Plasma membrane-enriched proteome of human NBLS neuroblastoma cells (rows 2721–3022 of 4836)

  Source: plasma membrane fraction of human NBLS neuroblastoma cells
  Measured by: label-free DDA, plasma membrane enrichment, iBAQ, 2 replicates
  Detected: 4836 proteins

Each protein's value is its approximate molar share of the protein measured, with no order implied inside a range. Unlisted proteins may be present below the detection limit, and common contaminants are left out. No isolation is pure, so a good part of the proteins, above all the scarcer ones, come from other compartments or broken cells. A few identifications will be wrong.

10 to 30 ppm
ABCF2 (ATP-binding cassette sub-family F member 2) [Q9UG63]; ACO2 (Aconitate hydratase, mitochondrial) [Q99798]; ACOT8 (Acyl-coenzyme A thioesterase 8) [O14734]; ADAM23 (Disintegrin and metalloproteinase domain-containing protein 23) [O75077]; ADCY6 (Adenylate cyclase type 6) [O43306]; ADK (Adenosine kinase) [P55263]; AHCYL1 (S-adenosylhomocysteine hydrolase-like protein 1) [O43865]; AKAP13 (A-kinase anchor protein 13) [Q12802]; ALG12 (Dol-P-Man:Man(7)GlcNAc(2)-PP-Dol alpha-1,6-mannosyltransferase) [Q9BV10]; AMPD2 (AMP deaminase 2) [Q01433]; ANKLE2 (Ankyrin repeat and LEM domain-containing protein 2) [Q86XL3]; ANO8 (Anoctamin-8) [Q9HCE9]; APOE (Apolipoprotein E) [P02649]; ARHGEF7 (Rho guanine nucleotide exchange factor 7) [Q14155]; ARL6 (ADP-ribosylation factor-like protein 6) [Q9H0F7]; ATRN (Attractin) [O75882]; B4GALT7 (Beta-1,4-galactosyltransferase 7) [Q9UBV7]; BCAS2 (Pre-mRNA-splicing factor SPF27) [O75934]; BDH2 (Dehydrogenase/reductase SDR family member 6) [Q9BUT1]; C1GALT1 (Glycoprotein-N-acetylgalactosamine 3-beta-galactosyltransferase 1) [Q9NS00]; C1QL4 (Complement C1q-like protein 4) [Q86Z23]; C6orf47 (Uncharacterized protein C6orf47) [O95873]; C8orf33 (UPF0488 protein C8orf33) [Q9H7E9]; CACNG7 (Voltage-dependent calcium channel gamma-7 subunit) [P62955]; CALCOCO2 (Calcium-binding and coiled-coil domain-containing protein 2) [Q13137]; CAVIN1 (Caveolae-associated protein 1) [Q6NZI2].
CCDC88A (Girdin) [Q3V6T2]; CCM2 (Cerebral cavernous malformations 2 protein) [Q9BSQ5]; CDC42EP4 (Cdc42 effector protein 4) [Q9H3Q1]; CERK (Ceramide kinase) [Q8TCT0]; CNOT1 (CCR4-NOT transcription complex subunit 1) [A5YKK6]; CNRIP1 (CB1 cannabinoid receptor-interacting protein 1) [Q96F85]; COA1 (Cytochrome c oxidase assembly factor 1 homolog) [Q9GZY4]; COMMD2 (COMM domain-containing protein 2) [Q86X83]; COQ6 (Ubiquinone biosynthesis monooxygenase COQ6, mitochondrial) [Q9Y2Z9]; CORO2A (Coronin-2A) [Q92828]; CRELD2 (Protein disulfide isomerase CRELD2) [Q6UXH1]; CRK (Adapter molecule crk) [P46108]; CYBA (Cytochrome b-245 light chain) [P13498]; DERL1 (Derlin-1) [Q9BUN8]; DNAJC11 (DnaJ homolog subfamily C member 11) [Q9NVH1]; DPY19L3 (Protein C-mannosyl-transferase DPY19L3) [Q6ZPD9]; ENY2 (Transcription and mRNA export factor ENY2) [Q9NPA8]; ETHE1 (Persulfide dioxygenase ETHE1, mitochondrial) [O95571]; EXOC5 (Exocyst complex component 5) [O00471]; EXT2 (Exostosin-2) [Q93063]; FAM136A (Protein FAM136A) [Q96C01]; FAM163A (Protein FAM163A) [Q96GL9]; FBXO7 (F-box only protein 7) [Q9Y3I1]; FRMD8 (FERM domain-containing protein 8) [Q9BZ67]; FTSJ3 (pre-rRNA 2'-O-ribose RNA methyltransferase FTSJ3) [Q8IY81]; FZD2 (Frizzled-2) [Q14332].
GCH1 (GTP cyclohydrolase 1) [P30793]; GDE1 (Glycerophosphodiester phosphodiesterase 1) [Q9NZC3]; GDPD1 (Lysophospholipase D GDPD1) [Q8N9F7]; GPAA1 (GPI-anchor transamidase component GPAA1) [O43292]; GTF2F1 (General transcription factor IIF subunit 1) [P35269]; GTPBP4 (GTP-binding protein 4) [Q9BZE4]; HAUS8 (HAUS augmin-like complex subunit 8) [Q9BT25]; HCCS (Holocytochrome c-type synthase) [P53701]; HDGFL2 (Hepatoma-derived growth factor-related protein 2) [Q7Z4V5]; HGSNAT (Heparan-alpha-glucosaminide N-acetyltransferase) [Q68CP4]; IGF2BP1 (Insulin-like growth factor 2 mRNA-binding protein 1) [Q9NZI8]; IGSF21 (Immunoglobulin superfamily member 21) [Q96ID5]; LAPTM4B (Lysosomal-associated transmembrane protein 4B) [Q86VI4]; LASP1 (LIM and SH3 domain protein 1) [Q14847]; LIN7B (Protein lin-7 homolog B) [Q9HAP6]; LONP2 (Lon protease homolog 2, peroxisomal) [Q86WA8]; MAN2A1 (Alpha-mannosidase 2) [Q16706]; MCUB (Calcium uniporter regulatory subunit MCUb, mitochondrial) [Q9NWR8]; MFSD8 (Major facilitator superfamily domain-containing protein 8) [Q8NHS3]; MGMT (Methylated-DNA--protein-cysteine methyltransferase) [P16455]; MMS19 (MMS19 nucleotide excision repair protein homolog) [Q96T76]; MPC2 (Mitochondrial pyruvate carrier 2) [O95563]; MPDZ (Multiple PDZ domain protein) [O75970]; MRPL11 (Large ribosomal subunit protein uL11m) [Q9Y3B7]; MRPL13 (Large ribosomal subunit protein uL13m) [Q9BYD1]; MRPL2 (Large ribosomal subunit protein uL2m) [Q5T653].
MRPL42 (Large ribosomal subunit protein mL42) [Q9Y6G3]; MRPS17 (Small ribosomal subunit protein uS17m) [Q9Y2R5]; MT-ND5 (NADH-ubiquinone oxidoreductase chain 5) [P03915]; NCAPD2 (Condensin complex subunit 1) [Q15021]; NCBP1 (Nuclear cap-binding protein subunit 1) [Q09161]; NCR3LG1 (Natural cytotoxicity triggering receptor 3 ligand 1) [Q68D85]; NDFIP1 (NEDD4 family-interacting protein 1) [Q9BT67]; NDUFAF4 (NADH dehydrogenase [ubiquinone] 1 alpha subcomplex assembly factor 4) [Q9P032]; NETO2 (Neuropilin and tolloid-like protein 2) [Q8NC67]; NIBAN2 (Protein Niban 2) [Q96TA1]; NPLOC4 (Nuclear protein localization protein 4 homolog) [Q8TAT6]; NUDT21 (Cleavage and polyadenylation specificity factor subunit 5) [O43809]; OSBPL1A (Oxysterol-binding protein-related protein 1) [Q9BXW6]; PAK4 (Serine/threonine-protein kinase PAK 4) [O96013]; PCDHB3 (Protocadherin beta-3) [Q9Y5E6]; PCDHGB7 (Protocadherin gamma-B7) [Q9Y5F8]; PDLIM5 (PDZ and LIM domain protein 5) [Q96HC4]; PEX14 (Peroxisomal membrane protein PEX14) [O75381]; PGAP6 (Post-GPI attachment to proteins factor 6) [Q9HCN3]; PHOX2A (Paired mesoderm homeobox protein 2A) [O14813]; PKMYT1 (Membrane-associated tyrosine- and threonine-specific cdc2-inhibitory kinase) [Q99640]; PLCB1 (1-phosphatidylinositol 4,5-bisphosphate phosphodiesterase beta-1) [Q9NQ66]; PLXNA4 (Plexin-A4) [Q9HCM2]; POGLUT1 (Protein O-glucosyltransferase 1) [Q8NBL1]; POLR2I (DNA-directed RNA polymerase II subunit RPB9) [P36954]; POLR2L (DNA-directed RNA polymerases I, II, and III subunit RPABC5) [P62875].
POMGNT1 (Protein O-linked-mannose beta-1,2-N-acetylglucosaminyltransferase 1) [Q8WZA1]; PPAT (Amidophosphoribosyltransferase) [Q06203]; PPID (Peptidyl-prolyl cis-trans isomerase D) [Q08752]; PPP3R1 (Calcineurin subunit B type 1) [P63098]; PPP6R1 (Serine/threonine-protein phosphatase 6 regulatory subunit 1) [Q9UPN7]; PRRT4 (Proline-rich transmembrane protein 4) [C9JH25]; PXYLP1 (2-phosphoxylose phosphatase 1) [Q8TE99]; RAB3GAP1 (Rab3 GTPase-activating protein catalytic subunit) [Q15042]; RAD21 (Double-strand-break repair protein rad21 homolog) [O60216]; RANBP3 (Ran-binding protein 3) [Q9H6Z4]; RFC2 (Replication factor C subunit 2) [P35250]; RFC5 (Replication factor C subunit 5) [P40937]; RNF11 (RING finger protein 11) [Q9Y3C5]; RNMT (mRNA cap guanine-N(7) methyltransferase) [O43148]; SCO1 (Protein SCO1 homolog, mitochondrial) [O75880]; SEC31A (Protein transport protein Sec31A) [O94979]; SEPHS1 (Selenide, water dikinase 1) [P49903]; SF3A1 (Splicing factor 3A subunit 1) [Q15459]; SF3A2 (Splicing factor 3A subunit 2) [Q15428]; SGPP1 (Sphingosine-1-phosphate phosphatase 1) [Q9BX95]; SLC25A24 (Mitochondrial adenyl nucleotide antiporter SLC25A24) [Q6NUK1]; SLC35A3 (UDP-N-acetylglucosamine transporter) [Q9Y2D2]; SLC6A15 (Sodium-dependent neutral amino acid transporter B(0)AT2) [Q9H2J7]; SNX5 (Sorting nexin-5) [Q9Y5X3]; SPARC (SPARC) [P09486]; SRSF9 (Serine/arginine-rich splicing factor 9) [Q13242].
SSBP1 (Single-stranded DNA-binding protein, mitochondrial) [Q04837]; STIM1 (Stromal interaction molecule 1) [Q13586]; SUMF2 (Inactive C-alpha-formylglycine-generating enzyme 2) [Q8NBJ7]; TBCE (Tubulin-specific chaperone E) [Q15813]; THSD4 (Thrombospondin type-1 domain-containing protein 4) [Q6ZMP0]; TIGAR (Fructose-2,6-bisphosphatase TIGAR) [Q9NQ88]; TMPPE (Transmembrane protein with metallophosphoesterase domain) [Q6ZT21]; TOR1AIP1 (Torsin-1A-interacting protein 1) [Q5JTV8]; TP53BP1 (TP53-binding protein 1) [Q12888]; TRAPPC3 (Trafficking protein particle complex subunit 3) [O43617]; TSFM (Elongation factor Ts, mitochondrial) [P43897]; TSPAN9 (Tetraspanin-9) [O75954]; TUBGCP3 (Gamma-tubulin complex component 3) [Q96CW5]; TXNIP (Thioredoxin-interacting protein) [Q9H3M7]; USE1 (Vesicle transport protein USE1) [Q9NZ43]; VPS33B (Vacuolar protein sorting-associated protein 33B) [Q9H267]; XPOT (Exportin-T) [O43592]; ZDHHC20 (Palmitoyltransferase ZDHHC20) [Q5W0Z9]; ZNRF2 (E3 ubiquitin-protein ligase ZNRF2) [Q8NHG8].

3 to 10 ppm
AAGAB (Alpha- and gamma-adaptin-binding protein p34) [Q6PD74]; AARSD1 (Alanyl-tRNA editing protein Aarsd1) [Q9BTE6]; ABCA2 (ATP-binding cassette sub-family A member 2) [Q9BZC7]; ACACA (Acetyl-CoA carboxylase 1) [Q13085]; ACSL1 (Long-chain-fatty-acid--CoA ligase 1) [P33121]; ADCY9 (Adenylate cyclase type 9) [O60503]; AGAP3 (Arf-GAP with GTPase, ANK repeat and PH domain-containing protein 3) [Q96P47]; AK3 (GTP:AMP phosphotransferase AK3, mitochondrial) [Q9UIJ7]; AKAP5 (A-kinase anchor protein 5) [P24588]; AKR7A2 (Aflatoxin B1 aldehyde reductase member 2) [O43488]; ANKFY1 (Rabankyrin-5) [Q9P2R3]; ANKH (Mineralization regulator ANKH) [Q9HCJ1]; ANKRD46 (Ankyrin repeat domain-containing protein 46) [Q86W74]; APPL1 (DCC-interacting protein 13-alpha) [Q9UKG1]; ARHGAP4 (Rho GTPase-activating protein 4) [P98171]; ARMC1 (Armadillo repeat-containing protein 1) [Q9NVT9]; ASF1A (Histone chaperone ASF1A) [Q9Y294]; B3GLCT (Beta-1,3-glucosyltransferase) [Q6Y288]; BAG5 (BAG family molecular chaperone regulator 5) [Q9UL15]; BECN1 (Beclin-1) [Q14457]; BSCL2 (Seipin) [Q96G97]; BZW2 (eIF5-mimic protein 1) [Q9Y6E2]; CCDC90B (Coiled-coil domain-containing protein 90B, mitochondrial) [Q9GZT6]; CDC42BPA (Serine/threonine-protein kinase MRCK alpha) [Q5VT25]; CDCA3 (Cell division cycle-associated protein 3) [Q99618].
CERS5 (Ceramide synthase 5) [Q8N5B7]; CHMP2A (Charged multivesicular body protein 2a) [O43633]; CHSY1 (Chondroitin sulfate synthase 1) [Q86X52]; CKS1B (Cyclin-dependent kinases regulatory subunit 1) [P61024]; CLASP2 (CLIP-associating protein 2) [O75122]; CLNS1A (Methylosome subunit pICln) [P54105]; CNOT3 (CCR4-NOT transcription complex subunit 3) [O75175]; COA3 (Cytochrome c oxidase assembly factor 3 homolog, mitochondrial) [Q9Y2R0]; COMMD1 (COMM domain-containing protein 1) [Q8N668]; COX6C (Cytochrome c oxidase subunit 6C) [P09669]; CRACR2A (EF-hand calcium-binding domain-containing protein 4B) [Q9BSW2]; CUL1 (Cullin-1) [Q13616]; CXCR4 (C-X-C chemokine receptor type 4) [P61073]; CYTL1 (Cytokine-like protein 1) [Q9NRR1]; DLST (Dihydrolipoyllysine-residue succinyltransferase component of 2-oxoglutarate dehydrogenase complex, mitochondrial) [P36957]; DNAJC9 (DnaJ homolog subfamily C member 9) [Q8WXX5]; EBAG9 (Receptor-binding cancer antigen expressed on SiSo cells) [O00559]; ECI1 (Enoyl-CoA delta isomerase 1, mitochondrial) [P42126]; EFNA3 (Ephrin-A3) [P52797]; EIF2A (Eukaryotic translation initiation factor 2A) [Q9BY44]; EIF2AK4 (eIF-2-alpha kinase GCN2) [Q9P2K8]; ENSA (Alpha-endosulfine) [O43768]; ERBIN (Erbin) [Q96RT1]; EXTL3 (Exostosin-like 3) [O43909]; FKBP14 (Peptidyl-prolyl cis-trans isomerase FKBP14) [Q9NWM8].
FTL (Ferritin light chain) [P02792]; G6PC3 (Glucose-6-phosphatase 3) [Q9BUM1]; GALNT1 (Polypeptide N-acetylgalactosaminyltransferase 1) [Q10472]; GNPAT (Dihydroxyacetone phosphate acyltransferase) [O15228]; GNPDA1 (Glucosamine-6-phosphate deaminase 1) [P46926]; GNPNAT1 (Glucosamine 6-phosphate N-acetyltransferase) [Q96EK6]; GOLPH3 (Golgi phosphoprotein 3) [Q9H4A6]; GPR108 (Protein GPR108) [Q9NPR9]; GYS1 (Glycogen [starch] synthase, muscle) [P13807]; HAGH (Hydroxyacylglutathione hydrolase, mitochondrial) [Q16775]; HEATR1 (HEAT repeat-containing protein 1) [Q9H583]; HIF1AN (Hypoxia-inducible factor 1-alpha inhibitor) [Q9NWT6]; ILKAP (Integrin-linked kinase-associated serine/threonine phosphatase 2C) [Q9H0C8]; ITGA4 (Integrin alpha-4) [P13612]; KCMF1 (E3 ubiquitin-protein ligase KCMF1) [Q9P0J7]; KIAA1217 (Sickle tail protein homolog) [Q5T5P2]; KYAT3 (Kynurenine--oxoglutarate transaminase 3) [Q6YP21]; LLGL1 (Lethal(2) giant larvae protein homolog 1) [Q15334]; LLPH (Protein LLP homolog) [Q9BRT6]; LMNB2 (Lamin-B2) [Q03252]; LPGAT1 (Acyl-CoA:lysophosphatidylglycerol acyltransferase 1) [Q92604]; LPIN1 (Phosphatidate phosphatase LPIN1) [Q14693]; LRCH3 (DISP complex protein LRCH3) [Q96II8]; LRCH4 (Leucine-rich repeat and calponin homology domain-containing protein 4) [O75427]; LSM14A (Protein LSM14 homolog A) [Q8ND56].
LUC7L2 (Putative RNA-binding protein Luc7-like 2) [Q9Y383]; MAPK10 (Mitogen-activated protein kinase 10) [P53779]; MARK3 (MAP/microtubule affinity-regulating kinase 3) [P27448]; MBD3 (Methyl-CpG-binding domain protein 3) [O95983]; ME2 (NAD-dependent malic enzyme, mitochondrial) [P23368]; MFSD14B/MFSD14CP (Hippocampus abundant transcript-like protein 1) [Q5SR56]; MGAT4B (Alpha-1,3-mannosyl-glycoprotein 4-beta-N-acetylglucosaminyltransferase B) [Q9UQ53]; MOB1A/MOB1B (MOB kinase activator 1A) [Q9H8S9]; MON1B (Vacuolar fusion protein MON1 homolog B) [Q7L1V2]; MORF4L1 (Mortality factor 4-like protein 1) [Q9UBU8]; MRPS30 (Large ribosomal subunit protein mL65) [Q9NP92]; MZT2B/MZT2A (Mitotic-spindle organizing protein 2B) [Q6NZ67]; NAE1 (NEDD8-activating enzyme E1 regulatory subunit) [Q13564]; NAPRT (Nicotinate phosphoribosyltransferase) [Q6XQN6]; NDC1 (Nucleoporin NDC1) [Q9BTX1]; NDUFAF2 (NADH dehydrogenase [ubiquinone] 1 alpha subcomplex assembly factor 2) [Q8N183]; NECAP2 (Adaptin ear-binding coat-associated protein 2) [Q9NVZ3]; NEDD4L (E3 ubiquitin-protein ligase NEDD4-like) [Q96PU5]; NHSL2 (NHS-like protein 2) [Q5HYW2]; NMNAT2 (Nicotinamide/nicotinic acid mononucleotide adenylyltransferase 2) [Q9BZQ4]; NOSIP (Nitric oxide synthase-interacting protein) [Q9Y314]; NT5C2 (Cytosolic purine 5'-nucleotidase) [P49902]; NUDT1 (Oxidized purine nucleoside triphosphate hydrolase) [P36639]; OGFOD1 (Prolyl 3-hydroxylase OGFOD1) [Q8N543]; OGFOD3 (2-oxoglutarate and iron-dependent oxygenase domain-containing protein 3) [Q6PK18].
PCDHB10/PCDHB9 (Protocadherin beta-10) [Q9UN67]; PEX13 (Peroxisomal membrane protein PEX13) [Q92968]; PLCD3 (1-phosphatidylinositol 4,5-bisphosphate phosphodiesterase delta-3) [Q8N3E9]; PLEKHH3 (Pleckstrin homology domain-containing family H member 3) [Q7Z736]; POLR2D (DNA-directed RNA polymerase II subunit RPB4) [O15514]; PPFIA3 (Liprin-alpha-3) [O75145]; PPP1R8 (Nuclear inhibitor of protein phosphatase 1) [Q12972]; PPP6C (Serine/threonine-protein phosphatase 6 catalytic subunit) [O00743]; PRKD1 (Serine/threonine-protein kinase D1) [Q15139]; PRPF4 (U4/U6 small nuclear ribonucleoprotein Prp4) [O43172]; PSMD10 (26S proteasome non-ATPase regulatory subunit 10) [O75832]; PTPRU (Receptor-type tyrosine-protein phosphatase U) [Q92729]; PYCR2 (Pyrroline-5-carboxylate reductase 2) [Q96C36]; QTRT1 (Queuine tRNA-ribosyltransferase catalytic subunit 1) [Q9BXR0]; RELA (Transcription factor p65) [Q04206]; RMDN3 (Regulator of microtubule dynamics protein 3) [Q96TC7]; RNF41 (E3 ubiquitin-protein ligase NRDP1) [Q9H4P4]; ROBO1 (Roundabout homolog 1) [Q9Y6N7]; SAR1B (Small COPII coat GTPase SAR1B) [Q9Y6B6]; SBF1 (Myotubularin-related protein 5) [O95248]; SCN3B (Sodium channel regulatory subunit beta-3) [Q9NY72]; SEC24B (Protein transport protein Sec24B) [O95487]; SLC27A4 (Long-chain fatty acid transport protein 4) [Q6P1M0]; SLC35A1 (CMP-sialic acid transporter) [P78382]; SLC36A1 (Proton-coupled amino acid transporter 1) [Q7Z2H8].
SMS (Spermine synthase) [P52788]; SNRPE (Small nuclear ribonucleoprotein E) [P62304]; SNX11 (Sorting nexin-11) [Q9Y5W9]; SNX17 (Sorting nexin-17) [Q15036]; SPC24 (Kinetochore protein Spc24) [Q8NBT2]; SRSF11 (Serine/arginine-rich splicing factor 11) [Q05519]; ST3GAL6 (Type 2 lactosamine alpha-2,3-sialyltransferase) [Q9Y274]; STAM2 (Signal transducing adapter molecule 2) [O75886]; STAU1 (Double-stranded RNA-binding protein Staufen homolog 1) [O95793]; STK26 (Serine/threonine-protein kinase 26) [Q9P289]; TBC1D23 (TBC1 domain family member 23) [Q9NUY8]; TDRKH (Tudor and KH domain-containing protein) [Q9Y2W6]; TMEM147 (BOS complex subunit TMEM147) [Q9BVK8]; TMEM94 (Transmembrane protein 94) [Q12767]; TOR2A (Torsin-2A) [Q5JU69]; TP53RK (EKC/KEOPS complex subunit TP53RK) [Q96S44]; TUBGCP2 (Gamma-tubulin complex component 2) [Q9BSJ2]; TXNDC9 (Thioredoxin domain-containing protein 9) [O14530]; U2SURP (U2 snRNP-associated SURP motif-containing protein) [O15042]; UBA6 (Ubiquitin-like modifier-activating enzyme 6) [A0AVT1]; UBE2J1 (Ubiquitin-conjugating enzyme E2 J1) [Q9Y385]; UBTD1 (Ubiquitin domain-containing protein 1) [Q9HAC8]; UCHL3 (Ubiquitin carboxyl-terminal hydrolase isozyme L3) [P15374]; UXT (Protein UXT) [Q9UBK9]; VPS4A (Vacuolar protein sorting-associated protein 4A) [Q9UN37].
VSNL1 (Visinin-like protein 1) [P62760]; YIPF1 (Protein YIPF1) [Q9Y548]; YTHDF2 (YTH domain-containing family protein 2) [Q9Y5A9].